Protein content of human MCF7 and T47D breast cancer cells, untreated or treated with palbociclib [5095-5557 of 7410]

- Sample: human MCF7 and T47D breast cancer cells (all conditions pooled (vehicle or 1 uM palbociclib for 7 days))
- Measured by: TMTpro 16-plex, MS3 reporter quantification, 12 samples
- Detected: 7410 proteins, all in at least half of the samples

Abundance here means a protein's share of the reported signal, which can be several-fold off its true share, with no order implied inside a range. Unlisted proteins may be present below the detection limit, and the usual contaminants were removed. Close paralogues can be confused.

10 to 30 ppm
- Protein AAR2 homolog (AAR2)
- Alanyl-tRNA editing protein Aarsd1 (AARSD1)
- Tyrosine-protein kinase ABL1 (ABL1)
- Isobutyryl-CoA dehydrogenase, mitochondrial (ACAD8)
- Lysophosphatidic acid phosphatase type 6 (ACP6)
- Acylphosphatase-2 (ACYP2)
- 2-aminoethanethiol dioxygenase (ADO)
- Arf-GAP with GTPase, ANK repeat and PH domain-containing protein 1 (AGAP1)
- Protein argonaute-1 (AGO1)
- 1-acyl-sn-glycerol-3-phosphate acyltransferase epsilon (AGPAT5)
- Type-1 angiotensin II receptor-associated protein (AGTRAP)
- Axin interactor, dorsalization-associated protein (AIDA)
- E3 ubiquitin-protein ligase AMFR (AMFR)
- Archaemetzincin-2 (AMZ2)
- Anaphase-promoting complex subunit 4 (ANAPC4)
- Ankyrin repeat and IBR domain-containing protein 1 (ANKIB1)
- Ankyrin repeat domain-containing protein 18B (ANKRD18B)
- AP-1 complex-associated regulatory protein (AP1AR)
- AP-3 complex subunit beta-2 (AP3B2)
- AP-5 complex subunit zeta-1 (AP5Z1)
- DNA dC->dU-editing enzyme APOBEC-3B (APOBEC3B)
- Apolipoprotein E (APOE)
- Rho GTPase-activating protein 27 (ARHGAP27)
- Rho guanine nucleotide exchange factor 18 (ARHGEF18)
- Rho guanine nucleotide exchange factor 26 (ARHGEF26)
- AT-rich interactive domain-containing protein 3A (ARID3A)
- ADP-ribosylation factor-like protein 6 (ARL6)
- Beta-arrestin-2 (ARRB2)
- Splicing regulator ARVCF (ARVCF)
- Activating signal cointegrator 1 complex subunit 2 (ASCC2)
- ATPase family AAA domain-containing protein 3B (ATAD3B)
- Autophagy-related protein 13 (ATG13)
- V-type proton ATPase 116 kDa subunit a 2 (ATP6V0A2)
- All-trans retinoic acid-induced differentiation factor (ATRAID)
- Attractin (ATRN)
- Aurora kinase B (AURKB)
- UDP-GalNAc:beta-1,3-N-acetylgalactosaminyltransferase 1 (B3GALNT1)
- Transcription regulator protein BACH1 (BACH1)
- 2-oxoisovalerate dehydrogenase subunit alpha, mitochondrial (BCKDHA)
- B-cell lymphoma/leukemia 10 (BCL10)
- BRD4-interacting chromatin-remodeling complex-associated protein-like (BICRAL)
- Bridging integrator 3 (BIN3)
- Bone morphogenetic protein 7 (BMP7)
- BolA-like protein 3 (BOLA3)
- Bromodomain-containing protein 7 (BRD7)
- Bromodomain testis-specific protein (BRDT)
- UPF0449 protein C19orf25 (C19orf25)
- Nuclear nucleic acid-binding protein C1D (C1D)
- Uncharacterized protein C1orf50 (C1orf50)
- UPF0462 protein C4orf33 (C4orf33)
- Calcineurin-binding protein cabin-1 (CABIN1)
- Calcium/calmodulin-dependent protein kinase type 1D (CAMK1D)
- Caspase recruitment domain-containing protein 14 (CARD14)
- Core-binding factor subunit beta (CBFB)
- E3 ubiquitin-protein ligase CBL (CBL)
- Thyroid transcription factor 1-associated protein 26 (CCDC59)
- Cyclin-L1 (CCNL1)
- Cyclin-T2 (CCNT2)
- CD99 antigen (CD99)
- Codanin-1 (CDAN1)
- Ubiquitin-conjugating enzyme E2 R1 (CDC34)
- Serine/threonine-protein kinase MRCK alpha (CDC42BPA)
- Cyclin-dependent kinase 16 (CDK16)
- Cyclin-dependent kinase 17 (CDK17)
- Cyclin-dependent kinase 2-associated protein 1 (CDK2AP1)
- Mitochondrial tRNA methylthiotransferase CDK5RAP1 (CDK5RAP1)
- CCAAT/enhancer-binding protein beta (CEBPB)
- Centromere protein X (CENPX)
- Centrosomal protein of 135 kDa (CEP135)
- Centrosomal protein of 290 kDa (CEP290)
- Centrosomal protein of 97 kDa (CEP97)
- Choline/ethanolamine kinase (CHKB)
- Rab proteins geranylgeranyltransferase component A 1 (CHM)
- Chondroitin sulfate synthase 2 (CHPF)
- Protein capicua homolog (CIC)
- Cytoskeleton-associated protein 2 (CKAP2)
- CLK4-associating serine/arginine rich protein (CLASRP)
- H(+)/Cl(-) exchange transporter 7 (CLCN7)
- Dual specificity protein kinase CLK3 (CLK3)
- Clathrin heavy chain 2 (CLTCL1)
- CKLF-like MARVEL transmembrane domain-containing protein 4 (CMTM4)
- Metal transporter CNNM4 (CNNM4)
- CCR4-NOT transcription complex subunit 6 (CNOT6)
- CCR4-NOT transcription complex subunit 8 (CNOT8)
- Collagen alpha-1(VI) chain (COL6A1)
- COMM domain-containing protein 2 (COMMD2)
- E3 ubiquitin-protein ligase COP1 (COP1)
- Cytochrome c oxidase assembly protein COX18, mitochondrial (COX18)
- Protein cereblon (CRBN)
- Cartilage-associated protein (CRTAP)
- Very large A-kinase anchor protein (CRYBG3)
- Cystatin-C (CST3)
- Cancer/testis antigen family 45 member A6 (CT45A6)
- Cathepsin Z (CTSZ)
- Protein CUSTOS (CUSTOS)
- CXXC-type zinc finger protein 1 (CXXC1)
- Cytoplasmic FMR1-interacting protein 2 (CYFIP2)
- D-2-hydroxyglutarate dehydrogenase, mitochondrial (D2HGDH)
- DDB1- and CUL4-associated factor 11 (DCAF11)
- DDB1- and CUL4-associated factor 6 (DCAF6)
- Phospholipase DDHD1 (DDHD1)
- DEP domain-containing mTOR-interacting protein (DEPTOR)
- Diacylglycerol kinase theta (DGKQ)
- D-glutamate cyclase, mitochondrial (DGLUCY)
- Dystrophin (DMD)
- DnaJ homolog subfamily B member 9 (DNAJB9)
- Dedicator of cytokinesis protein 1 (DOCK1)
- Dedicator of cytokinesis protein 9 (DOCK9)
- 2-(3-amino-3-carboxypropyl)histidine synthase subunit 1 (DPH1)
- 2-(3-amino-3-carboxypropyl)histidine synthase subunit 2 (DPH2)
- Dolichol-phosphate mannosyltransferase subunit 3 (DPM3)
- Dr1-associated corepressor (DRAP1)
- tRNA-dihydrouridine(16/17) synthase [NAD(P)(+)]-like (DUS1L)
- Receptor-binding cancer antigen expressed on SiSo cells (EBAG9)
- Erythroid differentiation-related factor 1 (EDRF1)
- EEF1AKMT4-ECE2 readthrough transcript protein (EEF1AKMT4-ECE2)
- Early estrogen-induced gene 1 protein (EEIG1)
- EF-hand calcium-binding domain-containing protein 14 (EFCAB14)
- Eukaryotic translation initiation factor 4E-binding protein 2 (EIF4EBP2)
- Endosome/lysosome-associated apoptosis and autophagy regulator family member 2 (ELAPOR2)
- Elongator complex protein 4 (ELP4)
- Ectonucleoside triphosphate diphosphohydrolase 2 (ENTPD2)
- Ectopic P granules protein 5 homolog (EPG5)
- DNA excision repair protein ERCC-1 (ERCC1)
- Exosome complex component RRP4 (EXOSC2)
- Protein phosphatase EYA3 (EYA3)
- Protein FAM241B (FAM241B)
- Protein FAM3A (FAM3A)
- Leucine repeat adapter protein 25 (FAM89B)
- Protein FAM98C (FAM98C)
- Filamin-binding LIM protein 1 (FBLIM1)
- F-box/WD repeat-containing protein 2 (FBXW2)
- Protein fem-1 homolog B (FEM1B)
- FK506-binding protein-like (FKBPL)
- Fibronectin type-III domain-containing protein 3A (FNDC3A)
- Focadhesin (FOCAD)
- Forkhead box protein O3 (FOXO3)
- Forkhead box protein P1 (FOXP1)
- FERM domain-containing protein 8 (FRMD8)
- GA-binding protein subunit beta-1 (GABPB1)
- Galactose mutarotase (GALM)
- Glutamyl-tRNA(Gln) amidotransferase subunit C, mitochondrial (GATC)
- ADP-ribosylation factor-binding protein GGA2 (GGA2)
- Glomulin (GLMN)
- Guanine nucleotide-binding protein G(I)/G(S)/G(O) subunit gamma-10 (GNG10)
- Dihydroxyacetone phosphate acyltransferase (GNPAT)
- GPALPP motifs-containing protein 1 (GPALPP1)
- Glycerol-3-phosphate acyltransferase 4 (GPAT4)
- G patch domain-containing protein 1 (GPATCH1)
- Glycerophosphocholine phosphodiesterase GPCPD1 (GPCPD1)
- G protein-coupled receptor kinase 6 (GRK6)
- Glutathione S-transferase C-terminal domain-containing protein (GSTCD)
- Histone H2A type 2-C (H2AC20)
- HAUS augmin-like complex subunit 1 (HAUS1)
- HAUS augmin-like complex subunit 4 (HAUS4)
- 3-hydroxy-3-methylglutaryl-coenzyme A reductase (HMGCR)
- Homer protein homolog 2 (HOMER2)
- GTPase HRas (HRAS)
- Heat shock 70 kDa protein 1-like (HSPA1L)
- Gamma-interferon-inducible lysosomal thiol reductase (IFI30)
- Intraflagellar transport protein 172 homolog (IFT172)
- Intraflagellar transport protein 43 homolog (IFT43)
- Interleukin-18 (IL18)
- Protein ILRUN (ILRUN)
- Protein IMPACT (IMPACT)
- Innate immunity activator protein (INAVA)
- Inhibitor of growth protein 4 (ING4)
- SOSS complex subunit C (INIP)
- Importin-13 (IPO13)
- Interleukin-1 receptor-associated kinase 4 (IRAK4)
- Interferon regulatory factor 5 (IRF5)
- Interferon regulatory factor 6 (IRF6)
- Inositol-trisphosphate 3-kinase C (ITPKC)
- Intersectin-2 (ITSN2)
- Histone acetyltransferase KAT6A (KAT6A)
- Katanin-interacting protein (KATNIP)
- BTB/POZ domain-containing adapter for CUL3-mediated RhoA degradation protein 3 (KCTD10)
- BTB/POZ domain-containing protein KCTD15 (KCTD15)
- Kinesin-like protein KIF13A (KIF13A)
- Kinesin-like protein KIF16B (KIF16B)
- Kinesin-like protein KIF1A (KIF1A)
- Kinesin heavy chain isoform 5A (KIF5A)
- Kinesin-associated protein 3 (KIFAP3)
- Krueppel-like factor 4 (KLF4)
- Killer cell lectin-like receptor subfamily G member 2 (KLRG2)
- KICSTOR complex protein kaptin (KPTN)
- Trans-3-hydroxy-L-proline dehydratase (L3HYPDH)
- Leukocyte receptor cluster member 9 (LENG9)
- Legumain (LGMN)
- LIM domain-containing protein 1 (LIMD1)
- Protein lin-54 homolog (LIN54)
- Lon protease homolog 2, peroxisomal (LONP2)
- Phosphatidate phosphatase LPIN3 (LPIN3)
- DISP complex protein LRCH3 (LRCH3)
- Leucine-rich repeat-containing protein 41 (LRRC41)
- Tyrosine-protein kinase Lyn (LYN)
- LYR motif-containing protein 9 (LYRM9)
- Mitotic spindle assembly checkpoint protein MAD2B (MAD2L2)
- Mucosa-associated lymphoid tissue lymphoma translocation protein 1 (MALT1)
- Microtubule-associated protein 1A (MAP1A)
- MAP7 domain-containing protein 3 (MAP7D3)
- Microtubule-associated protein 9 (MAP9)
- MARVEL domain-containing protein 2 (MARVELD2)
- Methyl-CpG-binding domain protein 4 (MBD4)
- Muscleblind-like protein 1 (MBNL1)
- Malonyl-CoA-acyl carrier protein transacylase, mitochondrial (MCAT)
- Guanine nucleotide exchange factor DBS (MCF2L)
- Chromatin modification-related protein MEAF6 (MEAF6)
- Mediator of RNA polymerase II transcription subunit 23 (MED23)
- RNA N(6)-adenosine-methyltransferase METTL16 (METTL16)
- Histidine protein methyltransferase 1 homolog (METTL18)
- rRNA N(6)-adenosine-methyltransferase METTL5 (METTL5)
- Protein-L-histidine N-pros-methyltransferase (METTL9)
- Alpha-1,3-mannosyl-glycoprotein 4-beta-N-acetylglucosaminyltransferase B (MGAT4B)
- E3 ubiquitin-protein ligase Midline-1 (MID1)
- Mitoguardin 2 (MIGA2)
- Protein Mis18-alpha (MIS18A)
- Mixed lineage kinase domain-like protein (MLKL)
- Molybdenum cofactor sulfurase (MOCOS)
- Vacuolar fusion protein MON1 homolog B (MON1B)
- M-phase phosphoprotein 6 (MPHOSPH6)
- MORF4 family associated protein 1 like 2 (MRFAP1L2)
- rRNA methyltransferase 2, mitochondrial (MRM2)
- Large ribosomal subunit protein uL18m (MRPL18)
- Large ribosomal subunit protein bL27m (MRPL27)
- Large ribosomal subunit protein mL51 (MRPL51)
- Myocardin-related transcription factor A (MRTFA)
- Mitochondrial carrier homolog 1 (MTCH1)
- Myotubularin (MTM1)
- Myotubularin-related protein 9 (MTMR9)
- Metaxin-1 (MTX1)
- Multivesicular body subunit 12A (MVB12A)
- Interferon-induced GTP-binding protein Mx1 (MX1)
- Myeloid differentiation primary response protein MyD88 (MYD88)
- Myosin regulatory light chain 12B (MYL12B)
- Myosin light chain kinase, smooth muscle (MYLK)
- N-alpha-acetyltransferase 40 (NAA40)
- N-acyl-phosphatidylethanolamine-hydrolyzing phospholipase D (NAPEPLD)
- Nuclear receptor coactivator 4 (NCOA4)
- NADH dehydrogenase [ubiquinone] 1 alpha subcomplex assembly factor 3 (NDUFAF3)
- NADH dehydrogenase [ubiquinone] flavoprotein 3, mitochondrial (NDUFV3)
- Adaptin ear-binding coat-associated protein 1 (NECAP1)
- Enhancer of filamentation 1 (NEDD9)
- Nuclear factor 1 B-type (NFIB)
- NF-kappa-B inhibitor beta (NFKBIB)
- NF-kappa-B inhibitor-like protein 1 (NFKBIL1)
- Nucleoside diphosphate kinase homolog 7 (NME7)
- Nucleolar protein 10 (NOL10)
- H/ACA ribonucleoprotein complex subunit 3 (NOP10)
- NOP protein chaperone 1 (NOPCHAP1)
- Nuclear receptor 2C2-associated protein (NR2C2AP)
- Histone-lysine N-methyltransferase NSD2 (NSD2)
- Non-structural maintenance of chromosomes element 3 homolog (NSMCE3)
- Protein N-terminal glutamine amidohydrolase (NTAQ1)
- Oxidized purine nucleoside triphosphate hydrolase (NUDT1)
- Acyl-coenzyme A diphosphatase NUDT19 (NUDT19)
- Uridine diphosphate glucose pyrophosphatase NUDT22 (NUDT22)
- Numb-like protein (NUMBL)
- Outer dense fiber protein 2 (ODF2)
- 2-oxoglutarate and iron-dependent oxygenase domain-containing protein 2 (OGFOD2)
- Protein Mis18-beta (OIP5)
- Origin recognition complex subunit 4 (ORC4)
- Oxidoreductase-like domain-containing protein 1 (OXLD1)
- Phosphofurin acidic cluster sorting protein 2 (PACS2)
- Platelet-activating factor acetylhydrolase 2, cytoplasmic (PAFAH2)
- PAN2-PAN3 deadenylation complex subunit PAN3 (PAN3)
- Protein mono-ADP-ribosyltransferase PARP10 (PARP10)
- Protein mono-ADP-ribosyltransferase PARP12 (PARP12)
- PCNA-associated factor (PCLAF)
- Phosphatidylcholine transfer protein (PCTP)
- [Pyruvate dehydrogenase (acetyl-transferring)] kinase isozyme 1, mitochondrial (PDK1)
- Chronophin (PDXP)
- Peflin (PEF1)
- Protein PET100 homolog, mitochondrial (PET100)
- Peroxisomal membrane protein 11A (PEX11A)
- Peroxisomal membrane protein PEX16 (PEX16)
- Geranylgeranyl transferase type-1 subunit beta (PGGT1B)
- Phosphatase and actin regulator 4 (PHACTR4)
- Polyhomeotic-like protein 3 (PHC3)
- Pleckstrin homology-like domain family A member 2 (PHLDA2)
- PHD and RING finger domain-containing protein 1 (PHRF1)
- GPI alpha-1,4-mannosyltransferase I, stabilizing subunit (PIGX)
- Type 1 phosphatidylinositol 4,5-bisphosphate 4-phosphatase (PIP4P1)
- Homeobox protein PKNOX1 (PKNOX1)
- Plakophilin-1 (PKP1)
- 1-phosphatidylinositol 4,5-bisphosphate phosphodiesterase gamma-2 (PLCG2)
- Phospholipase D1 (PLD1)
- Pleckstrin homology domain-containing family M member 2 (PLEKHM2)
- Proteolipid protein 2 (PLP2)
- Polyisoprenoid diphosphate/phosphate phosphohydrolase PLPP6 (PLPP6)
- PMS1 protein homolog 1 (PMS1)
- RNA-binding protein PNO1 (PNO1)
- DNA-directed RNA polymerase II subunit RPB7 (POLR2G)
- DNA-directed RNA polymerase III subunit RPC6 (POLR3F)
- DNA-directed RNA polymerase, mitochondrial (POLRMT)
- POU domain, class 2, transcription factor 1 (POU2F1)
- Serine/threonine-protein phosphatase PP1-alpha catalytic subunit (PPP1CA)
- Serine/threonine-protein phosphatase PP1-gamma catalytic subunit (PPP1CC)
- E3 ubiquitin-protein ligase PPP1R11 (PPP1R11)
- Serine/threonine-protein phosphatase 2A catalytic subunit beta isoform (PPP2CB)
- Serine/threonine-protein phosphatase 2A regulatory subunit B'' subunit alpha (PPP2R3A)
- Serine/threonine-protein phosphatase 6 regulatory subunit 1 (PPP6R1)
- PRELI domain-containing protein 1, mitochondrial (PRELID1)
- cAMP-dependent protein kinase type II-beta regulatory subunit (PRKAR2B)
- Pre-mRNA-splicing factor 38A (PRPF38A)
- Pre-mRNA-processing factor 40 homolog B (PRPF40B)
- Proline-rich protein 12 (PRR12)
- Proline-rich protein 15 (PRR15)
- Serine protease 23 (PRSS23)
- Prostamide/prostaglandin F synthase (PRXL2B)
- Proteasome subunit beta type-8 (PSMB8)
- Receptor-type tyrosine-protein phosphatase alpha (PTPRA)
- Receptor-type tyrosine-protein phosphatase eta (PTPRJ)
- Rab11 family-interacting protein 4 (RAB11FIP4)
- Ras-related protein Rab-20 (RAB20)
- Ras-related protein Rab-37 (RAB37)
- Ras-related protein Rab-43 (RAB43)
- RAF proto-oncogene serine/threonine-protein kinase (RAF1)
- Ral GTPase-activating protein subunit alpha-2 (RALGAPA2)
- RNA guanine-N7 methyltransferase activating subunit (RAMAC)
- RanBP-type and C3HC4-type zinc finger-containing protein 1 (RBCK1)
- Putative RNA-binding protein 15B (RBM15B)
- RCC1-like G exchanging factor-like protein (RCC1L)
- RE1-silencing transcription factor (REST)
- MHC class II regulatory factor RFX1 (RFX1)
- Ral guanine nucleotide dissociation stimulator-like 2 (RGL2)
- Rhomboid domain-containing protein 3 (RHBDD3)
- Rho-related GTP-binding protein RhoC (RHOC)
- Rho-related GTP-binding protein RhoD (RHOD)
- Rho-related GTP-binding protein RhoF (RHOF)
- Rhophilin-1 (RHPN1)
- E3 ubiquitin-protein ligase RING1 (RING1)
- E3 ubiquitin-protein transferase RMND5A (RMND5A)
- Protein rogdi homolog (ROGDI)
- Ribosome production factor 1 (RPF1)
- Ribosomal protein eL42-like (RPL36AL)
- Ubiquitin-ribosomal protein eS31 fusion protein (RPS27A)
- Ribosomal protein S6 kinase delta-1 (RPS6KC1)
- Pseudouridylate synthase RPUSD2 (RPUSD2)
- Probable ribosome biogenesis protein RLP24 (RSL24D1)
- Rhotekin (RTKN)
- Reticulon-2 (RTN2)
- RING1 and YY1-binding protein (RYBP)
- Protein S100-A9 (S100A9)
- Histone deacetylase complex subunit SAP30 (SAP30)
- Secernin-2 (SCRN2)
- Protein-associating with the carboxyl-terminal domain of ezrin (SCYL3)
- Vesicle-trafficking protein SEC22a (SEC22A)
- N-lysine methyltransferase SETD6 (SETD6)
- SH3 domain-binding protein 4 (SH3BP4)
- SH3 domain-containing kinase-binding protein 1 (SH3KBP1)
- SHC SH2 domain-binding protein 1 (SHCBP1)
- Shiftless antiviral inhibitor of ribosomal frameshifting protein (SHFL)
- Sonic hedgehog protein (SHH)
- SLAIN motif-containing protein 2 (SLAIN2)
- Solute carrier family 25 member 16 (SLC25A16)
- Mitochondrial thiamine pyrophosphate carrier (SLC25A19)
- Sodium-dependent multivitamin transporter (SLC5A6)
- Pre-mRNA-splicing factor SLU7 (SLU7)
- Mothers against decapentaplegic homolog 2 (SMAD2)
- Nonsense-mediated mRNA decay factor SMG5 (SMG5)
- Sphingomyelin phosphodiesterase 2 (SMPD2)
- snRNA-activating protein complex subunit 4 (SNAPC4)
- Small nuclear ribonucleoprotein E (SNRPE)
- Sorting nexin-15 (SNX15)
- Vinexin (SORBS3)
- Ankyrin repeat domain-containing protein SOWAHC (SOWAHC)
- Spastin (SPAST)
- Spatacsin (SPG11)
- Protein SSXT (SS18)
- CMP-N-acetylneuraminate-beta-galactosamide-alpha-2,3-sialyltransferase 1 (ST3GAL1)
- Serine/threonine-protein kinase 11-interacting protein (STK11IP)
- Serine/threonine-protein kinase 25 (STK25)
- Syntaxin-binding protein 4 (STXBP4)
- Surfeit locus protein 1 (SURF1)
- Sushi domain-containing protein 2 (SUSD2)
- Synaptotagmin-1 (SYT1)
- SUZ RNA-binding domain-containing (SZRD1)
- Transcription initiation factor TFIID subunit 5 (TAF5)
- TBC1 domain family member 17 (TBC1D17)
- TBC1 domain family member 25 (TBC1D25)
- TBC1 domain family member 4 (TBC1D4)
- Tandem C2 domains nuclear protein (TC2N)
- Transcription factor E2-alpha (TCF3)
- Dimethyladenosine transferase 1, mitochondrial (TFB1M)
- Transcription factor E3 (TFE3)
- Trefoil factor 3 (TFF3)
- Thiamine-triphosphatase (THTPA)
- Mitochondrial import inner membrane translocase subunit Tim21 (TIMM21)
- Mitochondrial import inner membrane translocase subunit Tim22 (TIMM22)
- Complex I assembly factor TIMMDC1, mitochondrial (TIMMDC1)
- Metalloproteinase inhibitor 2 (TIMP2)
- Transducin-like enhancer protein 1 (TLE1)
- Serine/threonine-protein kinase tousled-like 1 (TLK1)
- Transmembrane protein 115 (TMEM115)
- BOS complex subunit TMEM147 (TMEM147)
- Transmembrane protein 160 (TMEM160)
- Transmembrane protein 161A (TMEM161A)
- Transmembrane protein 186 (TMEM186)
- Transmembrane protein 209 (TMEM209)
- Transmembrane protein 237 (TMEM237)
- Transmembrane protein 263 (TMEM263)
- Cell cycle control protein 50A (TMEM30A)
- Trimeric intracellular cation channel type B (TMEM38B)
- Mechanosensitive cation channel TMEM63B (TMEM63B)
- Transmembrane protein 70, mitochondrial (TMEM70)
- Proton-transporting V-type ATPase complex assembly regulator TMEM9 (TMEM9)
- Tumor necrosis factor alpha-induced protein 8 (TNFAIP8)
- Trinucleotide repeat-containing gene 6A protein (TNRC6A)
- Trinucleotide repeat-containing gene 6B protein (TNRC6B)
- Mitochondrial import receptor subunit TOM20 homolog (TOMM20)
- Mitochondrial import receptor subunit TOM22 homolog (TOMM22)
- Mitochondrial import receptor subunit TOM7 homolog (TOMM7)
- Tonsoku-like protein (TONSL)
- Cellular tumor antigen p53 (TP53)
- Tumor protein p63-regulated gene 1-like protein (TPRG1L)
- TRAF3-interacting protein 1 (TRAF3IP1)
- Trafficking protein particle complex subunit 14 (TRAPPC14)
- E3 ubiquitin-protein ligase TRIM36 (TRIM36)
- TSC22 domain family protein 3 (TSC22D3)
- Tetratricopeptide repeat protein 9C (TTC9C)
- TELO2-interacting protein 2 (TTI2)
- Thioredoxin domain-containing protein 15 (TXNDC15)
- Thioredoxin domain-containing protein 16 (TXNDC16)
- Thioredoxin-interacting protein (TXNIP)
- Thioredoxin-like protein 4B (TXNL4B)
- Thymidylate synthase (TYMS)
- tRNA wybutosine-synthesizing protein 5 (TYW5)
- Ubiquitin-conjugating enzyme E2 E1 (UBE2E1)
- BRCA1-A complex subunit RAP80 (UIMC1)
- Uroporphyrinogen decarboxylase (UROD)
- Ubiquitin carboxyl-terminal hydrolase 20 (USP20)
- Ubiquitin carboxyl-terminal hydrolase 34 (USP34)
- Ubiquitin carboxyl-terminal hydrolase 40 (USP40)
- UDP-glucuronic acid decarboxylase 1 (UXS1)
- Guanine nucleotide exchange factor VAV3 (VAV3)
- Vacuolar protein sorting-associated protein 37A (VPS37A)
- WD repeat and FYVE domain-containing protein 3 (WDFY3)
- tRNA (34-2'-O)-methyltransferase regulator WDR6 (WDR6)
- NEDD4-like E3 ubiquitin-protein ligase WWP1 (WWP1)
- Protein YIF1A (YIF1A)
- Protein YIPF4 (YIPF4)
- YTH domain-containing protein 1 (YTHDC1)
- Palmitoyltransferase ZDHHC5 (ZDHHC5)
- Protein zer-1 homolog (ZER1)
- AN1-type zinc finger protein 1 (ZFAND1)
- AN1-type zinc finger protein 2B (ZFAND2B)
- AN1-type zinc finger protein 5 (ZFAND5)
- Zinc finger homeobox protein 3 (ZFHX3)
- mRNA decay activator protein ZFP36L2 (ZFP36L2)
- Zinc fingers and homeoboxes protein 1 (ZHX1)
- Zinc finger protein 181 (ZNF181)
- Zinc finger protein 281 (ZNF281)
- Zinc finger protein 346 (ZNF346)
- Zinc finger protein 629 (ZNF629)
- Zinc finger protein 668 (ZNF668)
- Zinc finger protein 703 (ZNF703)
- Zinc finger protein 768 (ZNF768)
- Zinc finger protein 806 (ZNF806)
- Zinc finger protein 830 (ZNF830)
- Box C/D snoRNA protein 1 (ZNHIT6)
- Zinc finger SWIM domain-containing protein 8 (ZSWIM8)
- ZZ-type zinc finger-containing protein 3 (ZZZ3)